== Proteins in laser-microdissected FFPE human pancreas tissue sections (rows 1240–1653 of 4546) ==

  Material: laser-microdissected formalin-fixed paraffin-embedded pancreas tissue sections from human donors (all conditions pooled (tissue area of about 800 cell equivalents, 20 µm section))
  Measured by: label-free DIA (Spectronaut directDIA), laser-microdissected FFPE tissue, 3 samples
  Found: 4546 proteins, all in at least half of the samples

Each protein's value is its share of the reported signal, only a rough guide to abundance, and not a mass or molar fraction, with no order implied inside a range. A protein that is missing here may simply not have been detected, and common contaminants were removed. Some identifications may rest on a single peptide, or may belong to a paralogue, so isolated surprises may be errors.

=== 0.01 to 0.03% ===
  A2M, Alpha-2-macroglobulin [P01023]
  ABHD11, sn-1-specific diacylglycerol lipase ABHD11 [Q8NFV4]
  ABHD16A, Phosphatidylserine lipase ABHD16A [O95870]
  ACADM, Medium-chain specific acyl-CoA dehydrogenase, mitochondrial [P11310]
  ACADSB, Short/branched chain specific acyl-CoA dehydrogenase, mitochondrial [P45954]
  ACY1, Aminoacylase-1 [Q03154]
  ACY3, N-acyl-aromatic-L-amino acid amidohydrolase (carboxylate-forming) [Q96HD9]
  ADD1, Alpha-adducin [P35611]
  ADD3, Gamma-adducin [Q9UEY8]
  AGR2, Anterior gradient protein 2 homolog [O95994]
  AHSA1, Activator of 90 kDa heat shock protein ATPase homolog 1 [O95433]
  AKR1C3, Aldo-keto reductase family 1 member C3 [P42330]
  AKR7A2, Aflatoxin B1 aldehyde reductase member 2 [O43488]
  ALG9, Alpha-1,2-mannosyltransferase ALG9 [Q9H6U8]
  AMFR, E3 ubiquitin-protein ligase AMFR [Q9UKV5]
  ANK3, Ankyrin-3 [Q12955]
  ANKFY1, Rabankyrin-5 [Q9P2R3]
  ANP32A, Acidic leucine-rich nuclear phosphoprotein 32 family member A [P39687]
  ANP32B, Acidic leucine-rich nuclear phosphoprotein 32 family member B [Q92688]
  AP1M2, AP-1 complex subunit mu-2 [Q9Y6Q5]
  AP3M1, AP-3 complex subunit mu-1 [Q9Y2T2]
  APOA4, Apolipoprotein A-IV [P06727]
  APPL1, DCC-interacting protein 13-alpha [Q9UKG1]
  AQP12B/AQP12A, Putative aquaporin-12B [A6NM10]
  ARF3/ARF1, ADP-ribosylation factor 3 [P61204]
  ARHGAP17, Rho GTPase-activating protein 17 [Q68EM7]
  ARL8B, ADP-ribosylation factor-like protein 8B [Q9NVJ2]
  ARPC3, Actin-related protein 2/3 complex subunit 3 [O15145]
  ARSA, Arylsulfatase A [P15289]
  ARSD, Arylsulfatase D [P51689]
  ATP2A3, Sarcoplasmic/endoplasmic reticulum calcium ATPase 3 [Q93084]
  ATP6V1D, V-type proton ATPase subunit D [Q9Y5K8]
  ATP8B1, Phospholipid-transporting ATPase IC [O43520]
  ATXN10, Ataxin-10 [Q9UBB4]
  BCAT2, Branched-chain-amino-acid aminotransferase, mitochondrial [O15382]
  BCKDHA, 2-oxoisovalerate dehydrogenase subunit alpha, mitochondrial [P12694]
  BCKDK, Branched-chain alpha-ketoacid dehydrogenase kinase [O14874]
  BCL2L15, Bcl-2-like protein 15 [Q5TBC7]
  BLOC1S3, Biogenesis of lysosome-related organelles complex 1 subunit 3 [Q6QNY0]
  BLVRB, Flavin reductase (NADPH) [P30043]
  BPNT1, 3'(2'),5'-bisphosphate nucleotidase 1 [O95861]
  BUB3, Mitotic checkpoint protein BUB3 [O43684]
  BUD31, Protein BUD31 homolog [P41223]
  C11orf68, UPF0696 protein C11orf68 [Q9H3H3]
  CA4, Carbonic anhydrase 4 [P22748]
  CARS2, Probable cysteine--tRNA ligase, mitochondrial [Q9HA77]
  CASK, Peripheral plasma membrane protein CASK [O14936]
  CAST, Calpastatin [P20810]
  CBR4, 3-oxoacyl-[acyl-carrier-protein] reductase [Q8N4T8]
  CCAR1, Cell division cycle and apoptosis regulator protein 1 [Q8IX12]
  CCDC124, Coiled-coil domain-containing protein 124 [Q96CT7]
  CCDC47, PAT complex subunit CCDC47 [Q96A33]
  CCT4, T-complex protein 1 subunit delta [P50991]
  CD99, CD99 antigen [P14209]
  CDC37, Hsp90 co-chaperone Cdc37 [Q16543]
  CDC73, Parafibromin [Q6P1J9]
  CHERP, Calcium homeostasis endoplasmic reticulum protein [Q8IWX8]
  CHLSN, Protein cholesin [Q9BRJ6]
  CHMP2B, Charged multivesicular body protein 2b [Q9UQN3]
  CHMP5, Charged multivesicular body protein 5 [Q9NZZ3]
  CIAO2B, Cytosolic iron-sulfur assembly component 2B [Q9Y3D0]
  CKMT1A, Creatine kinase U-type, mitochondrial [P12532]
  CLEC11A, C-type lectin domain family 11 member A [Q9Y240]
  CLIC4, Chloride intracellular channel protein 4 [Q9Y696]
  CMPK1, UMP-CMP kinase [P30085]
  CNP, 2',3'-cyclic-nucleotide 3'-phosphodiesterase [P09543]
  COBLL1, Cordon-bleu protein-like 1 [Q53SF7]
  COG8, Conserved oligomeric Golgi complex subunit 8 [Q96MW5]
  COL14A1, Collagen alpha-1(XIV) chain [Q05707]
  COL1A1, Collagen alpha-1(I) chain [P02452]
  COL4A2, Collagen alpha-2(IV) chain [P08572]
  COL7A1, Collagen alpha-1(VII) chain [Q02388]
  COPS6, COP9 signalosome complex subunit 6 [Q7L5N1]
  CORO1A, Coronin-1A [P31146]
  COX5B, Cytochrome c oxidase subunit 5B, mitochondrial [P10606]
  CPSF7, Cleavage and polyadenylation specificity factor subunit 7 [Q8N684]
  CPT1A, Carnitine O-palmitoyltransferase 1, liver isoform [P50416]
  CRK, Adapter molecule crk [P46108]
  CSDE1, Cold shock domain-containing protein E1 [O75534]
  CSE1L, Exportin-2 [P55060]
  CTBP2, C-terminal-binding protein 2 [P56545]
  CUL3, Cullin-3 [Q13618]
  DBT, Lipoamide acyltransferase component of branched-chain alpha-keto acid dehydrogenase complex, mitochondrial [P11182]
  DCN, Decorin [P07585]
  DCPS, m7GpppX diphosphatase [Q96C86]
  DCTN1, Dynactin subunit 1 [Q14203]
  DDB2, DNA damage-binding protein 2 [Q92466]
  DDX23, Probable ATP-dependent RNA helicase DDX23 [Q9BUQ8]
  DDX27, Probable ATP-dependent RNA helicase DDX27 [Q96GQ7]
  DDX42, ATP-dependent RNA helicase DDX42 [Q86XP3]
  DENR, Density-regulated protein [O43583]
  DGLUCY, D-glutamate cyclase, mitochondrial [Q7Z3D6]
  DHTKD1, 2-oxoadipate dehydrogenase complex component E1 [Q96HY7]
  DIAPH2, Protein diaphanous homolog 2 [O60879]
  DLG3, Disks large homolog 3 [Q92796]
  DNAJC1, DnaJ homolog subfamily C member 1 [Q96KC8]
  DNAJC10, DnaJ homolog subfamily C member 10 [Q8IXB1]
  DNAJC11, DnaJ homolog subfamily C member 11 [Q9NVH1]
  DOHH, Deoxyhypusine hydroxylase [Q9BU89]
  DSG2, Desmoglein-2 [Q14126]
  ECHDC3, Enoyl-CoA hydratase domain-containing protein 3, mitochondrial [Q96DC8]
  ECHS1, Enoyl-CoA hydratase, mitochondrial [P30084]
  EEA1, Early endosome antigen 1 [Q15075]
  EEF1AKMT4, EEF1A lysine methyltransferase 4 [P0DPD7]
  EFHD2, EF-hand domain-containing protein D2 [Q96C19]
  EHD1, EH domain-containing protein 1 [Q9H4M9]
  EIF2B1, Translation initiation factor eIF2B subunit alpha [Q14232]
  EIF2B2, Translation initiation factor eIF2B subunit beta [P49770]
  EIF2B5, Translation initiation factor eIF2B subunit epsilon [Q13144]
  EIF3B, Eukaryotic translation initiation factor 3 subunit B [P55884]
  EIF4G1, Eukaryotic translation initiation factor 4 gamma 1 [Q04637]
  EIF4H, Eukaryotic translation initiation factor 4H [Q15056]
  EMC7, Endoplasmic reticulum membrane protein complex subunit 7 [Q9NPA0]
  EML2, Echinoderm microtubule-associated protein-like 2 [O95834]
  ENPP1, Ectonucleotide pyrophosphatase/phosphodiesterase family member 1 [P22413]
  EPB41L1, Band 4.1-like protein 1 [Q9H4G0]
  EPM2AIP1, EPM2A-interacting protein 1 [Q7L775]
  EPS8L2, Epidermal growth factor receptor kinase substrate 8-like protein 2 [Q9H6S3]
  ERP29, Endoplasmic reticulum resident protein 29 [P30040]
  ESYT1, Extended synaptotagmin-1 [Q9BSJ8]
  ESYT2, Extended synaptotagmin-2 [A0FGR8]
  ETFDH, Electron transfer flavoprotein-ubiquinone oxidoreductase, mitochondrial [Q16134]
  EXOC3, Exocyst complex component 3 [O60645]
  EXOSC5, Exosome complex component RRP46 [Q9NQT4]
  FAH, Fumarylacetoacetase [P16930]
  FARS2, Phenylalanine--tRNA ligase, mitochondrial [O95363]
  FARSA, Phenylalanine--tRNA ligase alpha subunit [Q9Y285]
  FBLN5, Fibulin-5 [Q9UBX5]
  FBP1, Fructose-1,6-bisphosphatase 1 [P09467]
  FDPS, Farnesyl pyrophosphate synthase [P14324]
  FGB, Fibrinogen beta chain [P02675]
  FKBP9, Peptidyl-prolyl cis-trans isomerase FKBP9 [O95302]
  FLII, Protein flightless-1 homolog [Q13045]
  FLOT1, Flotillin-1 [O75955]
  FRAS1, Extracellular matrix organizing protein FRAS1 [Q86XX4]
  FUNDC2, FUN14 domain-containing protein 2 [Q9BWH2]
  FXR1, RNA-binding protein FXR1 [P51114]
  FXR2, RNA-binding protein FXR2 [P51116]
  G3BP1, Ras GTPase-activating protein-binding protein 1 [Q13283]
  G6PD, Glucose-6-phosphate 1-dehydrogenase [P11413]
  GALT, Galactose-1-phosphate uridylyltransferase [P07902]
  GATB, Glutamyl-tRNA(Gln) amidotransferase subunit B, mitochondrial [O75879]
  GCLC, Glutamate--cysteine ligase catalytic subunit [P48506]
  GET3, ATPase GET3 [O43681]
  GGT7, Glutathione hydrolase 7 [Q9UJ14]
  GLB1, Beta-galactosidase [P16278]
  GLG1, Golgi apparatus protein 1 [Q92896]
  GLUD2, Glutamate dehydrogenase 2, mitochondrial [P49448]
  GMFB, Glia maturation factor beta [P60983]
  GMPPA, Mannose-1-phosphate guanylyltransferase regulatory subunit alpha [Q96IJ6]
  GNA11, Guanine nucleotide-binding protein subunit alpha-11 [P29992]
  GNL1, Guanine nucleotide-binding protein-like 1 [P36915]
  GOLGA4, Golgin subfamily A member 4 [Q13439]
  GPT2, Alanine aminotransferase 2 [Q8TD30]
  GRSF1, G-rich sequence factor 1 [Q12849]
  GSR, Glutathione reductase, mitochondrial [P00390]
  GSTA2, Glutathione S-transferase A2 [P09210]
  GUSB, Beta-glucuronidase [P08236]
  HAAO, 3-hydroxyanthranilate 3,4-dioxygenase [P46952]
  HADH, Hydroxyacyl-coenzyme A dehydrogenase, mitochondrial [Q16836]
  HAGH, Hydroxyacylglutathione hydrolase, mitochondrial [Q16775]
  HDDC3, Guanosine-3',5'-bis(diphosphate) 3'-pyrophosphohydrolase MESH1 [Q8N4P3]
  HDGFL3, Hepatoma-derived growth factor-related protein 3 [Q9Y3E1]
  HEXB, Beta-hexosaminidase subunit beta [P07686]
  HGH1, Protein HGH1 homolog [Q9BTY7]
  HKDC1, Hexokinase HKDC1 [Q2TB90]
  HLA-DRB1, HLA class II histocompatibility antigen, DRB1 beta chain [P01911]
  HMBS, Porphobilinogen deaminase [P08397]
  HNRNPA1, Heterogeneous nuclear ribonucleoprotein A1 [P09651]
  HNRNPUL2, Heterogeneous nuclear ribonucleoprotein U-like protein 2 [Q1KMD3]
  HOMER2, Homer protein homolog 2 [Q9NSB8]
  HSD17B12, Very-long-chain 3-oxoacyl-CoA reductase [Q53GQ0]
  HSD17B4, Peroxisomal multifunctional enzyme type 2 [P51659]
  IARS2, Isoleucine--tRNA ligase, mitochondrial [Q9NSE4]
  IDH3A, Isocitrate dehydrogenase [NAD] subunit alpha, mitochondrial [P50213]
  IFIT5, Interferon-induced protein with tetratricopeptide repeats 5 [Q13325]
  IFT27, Intraflagellar transport protein 27 homolog [Q9BW83]
  IGHV6-1, Immunoglobulin heavy variable 6-1 [A0A0B4J1U7]
  IGKV3D-20, Immunoglobulin kappa variable 3D-20 [A0A0C4DH25]
  ILF3, Interleukin enhancer-binding factor 3 [Q12906]
  ILK, Scaffold protein ILK [Q13418]
  INTS1, Integrator complex subunit 1 [Q8N201]
  INTS6L, Integrator complex subunit 6-like [Q5JSJ4]
  IPO4, Importin-4 [Q8TEX9]
  ISOC2, Isochorismatase domain-containing protein 2 [Q96AB3]
  ITGA5, Integrin alpha-5 [P08648]
  ITGAV, Integrin alpha-V [P06756]
  ITSN2, Intersectin-2 [Q9NZM3]
  KBTBD11, Kelch repeat and BTB domain-containing protein 11 [O94819]
  KNG1, Kininogen-1 [P01042]
  KPNA3, Importin subunit alpha-4 [O00505]
  KTN1, Kinectin [Q86UP2]
  LACTB2, Endoribonuclease LACTB2 [Q53H82]
  LAMB2, Laminin subunit beta-2 [P55268]
  LASP1, LIM and SH3 domain protein 1 [Q14847]
  LDHD, Probable D-lactate dehydrogenase, mitochondrial [Q86WU2]
  LGALS2, Galectin-2 [P05162]
  LGALS3BP, Galectin-3-binding protein [Q08380]
  LGALS9, Galectin-9 [O00182]
  LMAN2L, VIP36-like protein [Q9H0V9]
  LPCAT2, Lysophosphatidylcholine acyltransferase 2 [Q7L5N7]
  LRRC20, Leucine-rich repeat-containing protein 20 [Q8TCA0]
  LUC7L3, Luc7-like protein 3 [O95232]
  MANF, Mesencephalic astrocyte-derived neurotrophic factor [P55145]
  MAP4, Microtubule-associated protein 4 [P27816]
  MAPK3, Mitogen-activated protein kinase 3 [P27361]
  MCU, Calcium uniporter protein, mitochondrial [Q8NE86]
  MIPEP, Mitochondrial intermediate peptidase [Q99797]
  MKNK1, MAP kinase-interacting serine/threonine-protein kinase 1 [Q9BUB5]
  MMP20, Matrix metalloproteinase-20 [O60882]
  MRPL18, Large ribosomal subunit protein uL18m [Q9H0U6]
  MRPL21, Large ribosomal subunit protein bL21m [Q7Z2W9]
  MRPL43, Large ribosomal subunit protein mL43 [Q8N983]
  MRPL54, Large ribosomal subunit protein mL54 [Q6P161]
  MRPS34, Small ribosomal subunit protein mS34 [P82930]
  MSTO1, Protein misato homolog 1 [Q9BUK6]
  MTOR, Serine/threonine-protein kinase mTOR [P42345]
  MYH14, Myosin-14 [Q7Z406]
  NAAA, N-acylethanolamine-hydrolyzing acid amidase [Q02083]
  NADK2, NAD kinase 2, mitochondrial [Q4G0N4]
  NDUFA12, NADH dehydrogenase [ubiquinone] 1 alpha subcomplex subunit 12 [Q9UI09]
  NDUFB4, NADH dehydrogenase [ubiquinone] 1 beta subcomplex subunit 4 [O95168]
  NDUFS2, NADH dehydrogenase [ubiquinone] iron-sulfur protein 2, mitochondrial [O75306]
  NDUFS4, NADH dehydrogenase [ubiquinone] iron-sulfur protein 4, mitochondrial [O43181]
  NEB, Nebulin [P20929]
  NECTIN2, Nectin-2 [Q92692]
  NEDD8, Ubiquitin-like protein NEDD8 [Q15843]
  NHLRC2, NHL repeat-containing protein 2 [Q8NBF2]
  NHP2, H/ACA ribonucleoprotein complex subunit 2 [Q9NX24]
  NIT2, Omega-amidase NIT2 [Q9NQR4]
  NLRX1, NLR family member X1 [Q86UT6]
  NNMT, Nicotinamide N-methyltransferase [P40261]
  NOL6, Nucleolar protein 6 [Q9H6R4]
  NOP56, Nucleolar protein 56 [O00567]
  NOP58, Nucleolar protein 58 [Q9Y2X3]
  NPNT, Nephronectin [Q6UXI9]
  NUBPL, Iron-sulfur cluster transfer protein NUBPL [Q8TB37]
  NUDT16, U8 snoRNA-decapping enzyme [Q96DE0]
  NUDT18, 8-oxo-dGDP phosphatase NUDT18 [Q6ZVK8]
  NUDT19, Acyl-coenzyme A diphosphatase NUDT19 [A8MXV4]
  NUP210, Nuclear pore membrane glycoprotein 210 [Q8TEM1]
  OCIAD1, OCIA domain-containing protein 1 [Q9NX40]
  OGN, Mimecan [P20774]
  OR4C11, Olfactory receptor 4C11 [Q6IEV9]
  OS9, Protein OS-9 [Q13438]
  PAIP2B, Polyadenylate-binding protein-interacting protein 2B [Q9ULR5]
  PALLD, Palladin [Q8WX93]
  PDCD11, Protein RRP5 homolog [Q14690]
  PDIA5, Protein disulfide-isomerase A5 [Q14554]
  PEPD, Xaa-Pro dipeptidase [P12955]
  PFDN2, Prefoldin subunit 2 [Q9UHV9]
  PGAM5, Serine/threonine-protein phosphatase PGAM5, mitochondrial [Q96HS1]
  PGRMC2, Membrane-associated progesterone receptor component 2 [O15173]
  PHYHD1, Phytanoyl-CoA dioxygenase domain-containing protein 1 [Q5SRE7]
  PHYKPL, 5-phosphohydroxy-L-lysine phospho-lyase [Q8IUZ5]
  PITHD1, PITH domain-containing protein 1 [Q9GZP4]
  PITPNB, Phosphatidylinositol transfer protein beta isoform [P48739]
  PKN1, Serine/threonine-protein kinase N1 [Q16512]
  PKP2, Plakophilin-2 [Q99959]
  PLCB3, 1-phosphatidylinositol 4,5-bisphosphate phosphodiesterase beta-3 [Q01970]
  PLD3, 5'-3' exonuclease PLD3 [Q8IV08]
  PLIN3, Perilipin-3 [O60664]
  PMPCA, Mitochondrial-processing peptidase subunit alpha [Q10713]
  PMPCB, Mitochondrial-processing peptidase subunit beta [O75439]
  PMVK, Phosphomevalonate kinase [Q15126]
  PNP, Purine nucleoside phosphorylase [P00491]
  PNPO, Pyridoxine-5'-phosphate oxidase [Q9NVS9]
  PNPT1, Polyribonucleotide nucleotidyltransferase 1, mitochondrial [Q8TCS8]
  POLR2L, DNA-directed RNA polymerases I, II, and III subunit RPABC5 [P62875]
  PPA2, Inorganic pyrophosphatase 2, mitochondrial [Q9H2U2]
  PPOX, Protoporphyrinogen oxidase [P50336]
  PPP1R3A, Protein phosphatase 1 regulatory subunit 3A [Q16821]
  PPP1R7, Protein phosphatase 1 regulatory subunit 7 [Q15435]
  PPP2R2D, Serine/threonine-protein phosphatase 2A 55 kDa regulatory subunit B delta isoform [Q66LE6]
  PREB, Guanine nucleotide-exchange factor SEC12 [Q9HCU5]
  PRPF4, U4/U6 small nuclear ribonucleoprotein Prp4 [O43172]
  PRPF8, Pre-mRNA-processing-splicing factor 8 [Q6P2Q9]
  PSMB2, Proteasome subunit beta type-2 [P49721]
  PSMB3, Proteasome subunit beta type-3 [P49720]
  PSMC5, 26S proteasome regulatory subunit 8 [P62195]
  PSMC6, 26S proteasome regulatory subunit 10B [P62333]
  PSMD3, 26S proteasome non-ATPase regulatory subunit 3 [O43242]
  PTBP1, Polypyrimidine tract-binding protein 1 [P26599]
  PVR, Poliovirus receptor [P15151]
  QNG1, Queuosine 5'-phosphate N-glycosylase/hydrolase [Q5T6V5]
  RAB27B, Ras-related protein Rab-27B [O00194]
  RABAC1, Prenylated Rab acceptor protein 1 [Q9UI14]
  RALB, Ras-related protein Ral-B [P11234]
  RANBP2, E3 SUMO-protein ligase RanBP2 [P49792]
  RBM10, RNA-binding protein 10 [P98175]
  RBM12, RNA-binding protein 12 [Q9NTZ6]
  RBMXL1, RNA binding motif protein, X-linked-like-1 [Q96E39]
  RCC2, Protein RCC2 [Q9P258]
  REEP6, Receptor expression-enhancing protein 6 [Q96HR9]
  REPS1, RalBP1-associated Eps domain-containing protein 1 [Q96D71]
  RHOA, Transforming protein RhoA [P61586]
  RHOT1, Mitochondrial Rho GTPase 1 [Q8IXI2]
  RING1, E3 ubiquitin-protein ligase RING1 [Q06587]
  RIOX1, Ribosomal oxygenase 1 [Q9H6W3]
  RNH1, Ribonuclease inhibitor [P13489]
  RO60, RNA-binding protein RO60 [P10155]
  RPL32, Large ribosomal subunit protein eL32 [P62910]
  RPL34, Large ribosomal subunit protein eL34 [P49207]
  RPS15, Small ribosomal subunit protein uS19 [P62841]
  RPS4Y1, Small ribosomal subunit protein eS4, Y isoform 1 [P22090]
  RPS6, Small ribosomal subunit protein eS6 [P62753]
  RPS6KA4, Ribosomal protein S6 kinase alpha-4 [O75676]
  RRAS, Ras-related protein R-Ras [P10301]
  RTN4, Reticulon-4 [Q9NQC3]
  RWDD4, RWD domain-containing protein 4 [Q6NW29]
  S100A13, Protein S100-A13 [Q99584]
  SAMM50, Sorting and assembly machinery component 50 homolog [Q9Y512]
  SCAF1, Splicing factor, arginine/serine-rich 19 [Q9H7N4]
  SCAMP3, Secretory carrier-associated membrane protein 3 [O14828]
  SCFD1, Sec1 family domain-containing protein 1 [Q8WVM8]
  SCFD2, Sec1 family domain-containing protein 2 [Q8WU76]
  SCOC, Short coiled-coil protein [Q9UIL1]
  SEC11A, Signal peptidase complex catalytic subunit SEC11A [P67812]
  SEC23IP, SEC23-interacting protein [Q9Y6Y8]
  SELENOH, Selenoprotein H [Q8IZQ5]
  SEPTIN11, Septin-11 [Q9NVA2]
  SEPTIN7, Septin-7 [Q16181]
  SH3PXD2B, SH3 and PX domain-containing protein 2B [A1X283]
  SIGIRR, Single Ig IL-1-related receptor [Q6IA17]
  SKIC2, Superkiller complex protein 2 [Q15477]
  SLC25A3, Solute carrier family 25 member 3 [Q00325]
  SLC33A1, Acetyl-coenzyme A transporter 1 [O00400]
  SLC35A4, SLC35A4 upstream open reading frame protein [L0R6Q1]
  SLIRP, SRA stem-loop-interacting RNA-binding protein, mitochondrial [Q9GZT3]
  SLK, STE20-like serine/threonine-protein kinase [Q9H2G2]
  SMARCA2, SWI/SNF-related matrix-associated actin-dependent regulator of chromatin subfamily A member 2 [P51531]
  SMARCC2, SWI/SNF complex subunit SMARCC2 [Q8TAQ2]
  SMARCD2, SWI/SNF-related matrix-associated actin-dependent regulator of chromatin subfamily D member 2 [Q92925]
  SMPDL3B, Acid sphingomyelinase-like phosphodiesterase 3b [Q92485]
  SNRPA, U1 small nuclear ribonucleoprotein A [P09012]
  SNRPB2, U2 small nuclear ribonucleoprotein B'' [P08579]
  SNU13, NHP2-like protein 1 [P55769]
  SRBD1, S1 RNA-binding domain-containing protein 1 [Q8N5C6]
  SRP72, Signal recognition particle subunit SRP72 [O76094]
  SRRT, Serrate RNA effector molecule homolog [Q9BXP5]
  SSB, Lupus La protein [P05455]
  SSR4, Translocon-associated protein subunit delta [P51571]
  ST7L/ST7, Suppressor of tumorigenicity 7 protein-like [Q8TDW4]
  STAT1, Signal transducer and activator of transcription 1-alpha/beta [P42224]
  STAU1, Double-stranded RNA-binding protein Staufen homolog 1 [O95793]
  STK24, Serine/threonine-protein kinase 24 [Q9Y6E0]
  STK3, Serine/threonine-protein kinase 3 [Q13188]
  STX17, Syntaxin-17 [P56962]
  SUCLA2, Succinate--CoA ligase [ADP-forming] subunit beta, mitochondrial [Q9P2R7]
  SYNGR2, Synaptogyrin-2 [O43760]
  TACSTD2, Tumor-associated calcium signal transducer 2 [P09758]
  TAPBP, Tapasin [O15533]
  TBC1D17, TBC1 domain family member 17 [Q9HA65]
  TECR, Very-long-chain enoyl-CoA reductase [Q9NZ01]
  TFAM, Transcription factor A, mitochondrial [Q00059]
  TJP3, Tight junction protein ZO-3 [O95049]
  TKFC, Triokinase/FMN cyclase [Q3LXA3]
  TMED3, Transmembrane emp24 domain-containing protein 3 [Q9Y3Q3]
  TMED6, Transmembrane emp24 domain-containing protein 6 [Q8WW62]
  TMEM102, Transmembrane protein 102 [Q8N9M5]
  TMEM147, BOS complex subunit TMEM147 [Q9BVK8]
  TMEM43, Transmembrane protein 43 [Q9BTV4]
  TMOD1, Tropomodulin-1 [P28289]
  TNPO1, Transportin-1 [Q92973]
  TOM1, Target of Myb1 membrane trafficking protein [O60784]
  TOM1L2, TOM1-like protein 2 [Q6ZVM7]
  TOMM20, Mitochondrial import receptor subunit TOM20 homolog [Q15388]
  TOP1, DNA topoisomerase 1 [P11387]
  TOP2B, DNA topoisomerase 2-beta [Q02880]
  TPD52L2, Tumor protein D54 [O43399]
  TPM2, Tropomyosin beta chain [P07951]
  TPSB2/TPSAB1, Tryptase beta-2 [P20231]
  TPST2, Protein-tyrosine sulfotransferase 2 [O60704]
  TRAM1, Translocating chain-associated membrane protein 1 [Q15629]
  TRIM25, E3 ubiquitin/ISG15 ligase TRIM25 [Q14258]
  TRIP11, Thyroid receptor-interacting protein 11 [Q15643]
  TRMT10C, tRNA methyltransferase 10 homolog C [Q7L0Y3]
  TSSC4, U5 small nuclear ribonucleoprotein TSSC4 [Q9Y5U2]
  TTC38, Tetratricopeptide repeat protein 38 [Q5R3I4]
  TXNDC12, Thioredoxin domain-containing protein 12 [O95881]
  TXNRD1, Thioredoxin reductase 1, cytoplasmic [Q16881]
  UBE2K, Ubiquitin-conjugating enzyme E2 K [P61086]
  UBE2L3, Ubiquitin-conjugating enzyme E2 L3 [P68036]
  UMPS, Uridine 5'-monophosphate synthase [P11172]
  UQCR10, Cytochrome b-c1 complex subunit 9 [Q9UDW1]
  USP15, Ubiquitin carboxyl-terminal hydrolase 15 [Q9Y4E8]
  USP39, Ubiquitin carboxyl-terminal hydrolase 39 [Q53GS9]
  USP7, Ubiquitin carboxyl-terminal hydrolase 7 [Q93009]
  USP8, Ubiquitin carboxyl-terminal hydrolase 8 [P40818]
  UXS1, UDP-glucuronic acid decarboxylase 1 [Q8NBZ7]
  VAC14, Protein VAC14 homolog [Q08AM6]
  VAPB, Vesicle-associated membrane protein-associated protein B/C [O95292]
  VLDLR, Very low-density lipoprotein receptor [P98155]
  VMAC, Vimentin-type intermediate filament-associated coiled-coil protein [Q2NL98]
  VPS26A, Vacuolar protein sorting-associated protein 26A [O75436]
  VPS39, Vam6/Vps39-like protein [Q96JC1]
  VPS45, Vacuolar protein sorting-associated protein 45 [Q9NRW7]
  VPS51, Vacuolar protein sorting-associated protein 51 homolog [Q9UID3]
  VTN, Vitronectin [P04004]
  WBP11, WW domain-binding protein 11 [Q9Y2W2]
  WDR82, WD repeat-containing protein 82 [Q6UXN9]
  WNK2, Serine/threonine-protein kinase WNK2 [Q9Y3S1]
  XPNPEP3, Xaa-Pro aminopeptidase 3 [Q9NQH7]
  XRN1, 5'-3' exoribonuclease 1 [Q8IZH2]
  YIPF4, Protein YIPF4 [Q9BSR8]
  YIPF6, Protein YIPF6 [Q96EC8]
  YWHAG, 14-3-3 protein gamma [P61981]
  YWHAQ, 14-3-3 protein theta [P27348]
  YWHAZ, 14-3-3 protein zeta/delta [P63104]
  ZC3HAV1, Zinc finger CCCH-type antiviral protein 1 [Q7Z2W4]
  ZFAND1, AN1-type zinc finger protein 1 [Q8TCF1]
  ZMPSTE24, CAAX prenyl protease 1 homolog [O75844]
  ZRANB2, Zinc finger Ran-binding domain-containing protein 2 [O95218]
  ZRANB3, DNA annealing helicase and endonuclease ZRANB3 [Q5FWF4]